# Phenolic compounds in young versus old leaves of apple (Malus domestica)

Young and old leaves were collected from the same apple trees in a germplasm collection and analysed by targeted LC-MS/MS for a panel of phenolics. The comparison shows how leaf age affects levels of flavan-3-ols, hydroxycinnamic acids and dihydrochalcones.

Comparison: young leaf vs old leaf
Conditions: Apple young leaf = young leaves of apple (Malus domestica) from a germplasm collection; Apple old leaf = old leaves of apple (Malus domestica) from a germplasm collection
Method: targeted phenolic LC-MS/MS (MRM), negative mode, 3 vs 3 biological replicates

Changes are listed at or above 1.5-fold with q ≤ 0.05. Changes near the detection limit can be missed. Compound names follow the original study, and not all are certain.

Of 14 compounds compared, 2 were higher and 3 lower in “Apple young leaf” than in “Apple old leaf”.

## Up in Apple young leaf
Metabolite	Fold change
Catechin	5.2x

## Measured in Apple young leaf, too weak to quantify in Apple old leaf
Metabolite	Replicates detected
Gallocatechin	3/3

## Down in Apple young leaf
Molecule	Fold change
Phloretin	11x
Chlorogenic acid	6x
Epicatechin	2.5x

Young leaves contain more of the flavan-3-ols catechin and gallocatechin, while old leaves contain more phloretin, chlorogenic acid and epicatechin. Only compounds in the targeted panel were measured.